**Plasmodium falciparum PF3D7_1446500, Nucleoporin NUP313, putative**

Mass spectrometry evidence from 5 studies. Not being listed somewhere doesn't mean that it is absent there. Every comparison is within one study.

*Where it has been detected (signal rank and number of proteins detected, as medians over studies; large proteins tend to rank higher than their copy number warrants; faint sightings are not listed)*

gametocytes	no. 690 of 4300 (1 study)
cultured cells	no. 1300 of 3800 (2 studies, 930 to 1600)
cultured cells (Plasmodium falciparum with Homo sapiens)	no. 1100 of 2500 (1 study)
asexual blood stage (Plasmodium falciparum with Homo sapiens)	no. 2100 of 5900 (1 study)

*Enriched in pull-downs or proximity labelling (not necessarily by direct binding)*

rapalog-induced miniTurbo recruitment to PfVAP vs no rapalog [streptavidin pull-downs from Plasmodium falciparum 3D7 blood-stage parasites expressing 2xFKBP-PfVAP and FRB-miniTurbo]: 2.2-fold (n=3)